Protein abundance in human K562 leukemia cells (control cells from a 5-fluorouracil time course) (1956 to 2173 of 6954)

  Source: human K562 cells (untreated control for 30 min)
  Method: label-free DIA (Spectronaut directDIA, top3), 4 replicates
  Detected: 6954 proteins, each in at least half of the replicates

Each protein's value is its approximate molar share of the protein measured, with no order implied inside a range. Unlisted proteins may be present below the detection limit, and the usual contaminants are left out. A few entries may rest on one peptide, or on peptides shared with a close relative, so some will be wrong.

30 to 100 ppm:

  ABCD3
  ACAD9
  ADA
  ADD3
  ADRM1
  AGL
  AMDHD2
  ANK1
  APOBEC3C
  ARGLU1
  ARL6IP1
  ATAD2B
  ATP5F1E/ATP5F1EP2
  ATXN7L3B
  BCAT2
  BMS1
  C9orf78
  CAVIN1
  CCDC43
  CCDC86
  CD47
  CD81
  CDC123
  CDC73
  CFDP1
  CHID1
  CLASP1
  CNP
  COA3
  COA7
  CRK
  CSTF1
  CSTF2T
  CUL1
  DDI2
  DDX10
  DHFR
  DHRS7
  DIAPH3
  DIS3
  DNAJC10
  EI24
  EIF2B2
  EIF2D
  ELOF1
  EMC6
  EMG1
  EML4
  ENY2
  EPB41L2
  ESYT2
  EXOSC5
  FAM120A
  FDX1
  FHL3
  FLAD1
  FLOT1
  FOXRED1
  FTH1
  FUCA1
  G3BP2
  GALC
  GLYR1
  GP1BB
  GPX3
  HBQ1
  HIKESHI
  HINT2
  HPF1
  HSDL1
  IDH3B
  IL19
  IMP4
  IMPDH1
  ITGA5
  KIF11
  KNTC1
  KSR1
  KTN1
  LANCL1
  LNPEP
  LSM14A
  LYPLAL1
  MAP1B
  MAP2K1
  MAPK14
  MDC1
  MDN1
  ME2
  MED14
  MGST1
  MMS19
  MOB4
  MRPL21
  MRPL22
  MRPL37
  MRPL41
  MRPL47
  MRPS16
  MRPS18B
  MRPS5
  MTCH1
  MTR
  NADK2
  NAE1
  NDUFB1
  NDUFB2
  NGLY1
  NIFK
  NLN
  NOC4L
  NOL10
  NPM3
  NSUN5
  NUCB1
  NUDCD2
  NUP133
  OSBPL8
  PAK1IP1
  PDCL3
  PDE12
  PDIA5
  PDLIM7
  PFKM
  PIGT
  PIP4K2B
  PITPNB
  PKN1
  PLCB3
  PLD1
  PMVK
  POGLUT3
  POLR2H
  POLR2K
  PPP1R7
  PPP6R1
  PPP6R3
  PRKAR2B
  PROCR
  PRPF38B
  PTCD1
  QNG1
  QTRT1
  RAB5B
  RAVER1
  RBM10
  RBM22
  RBM27
  RHOG
  RIF1
  RNF126
  RPL21
  RPS6KA3
  RRAGA
  RRBP1
  SAAL1
  SAMM50
  SCCPDH
  SEC24A
  SEC61G
  SEC62
  SEC63
  SF3B5
  SH3GL1
  SLC35B2
  SLK
  SMAP
  SMC6
  SNW1
  SPC25
  SPCS1
  SPR
  SRRM1
  STAT5B
  STON2
  STXBP3
  SYPL1
  TARS2
  TBCB
  TBCC
  TBCD
  TERF2IP
  TFB1M
  TGM2
  THOC6
  THOP1
  TIMM10
  TKFC
  TM9SF3
  TM9SF4
  TMEM160
  TMOD3
  TMX2
  TNFAIP2
  TNKS1BP1
  TRAPPC1
  TRAPPC2L
  TRIM33
  TSG101
  TSNAX
  TTC1
  TTN
  UQCC5
  UQCR10
  UQCRB
  UTP6
  VPS33B
  VWA8
  WASF2
  WDR5
  YARS2
  YKT6
  YRDC
  ZFR
  ZNF326
  ZNF687
  ZRANB2
  ZZEF1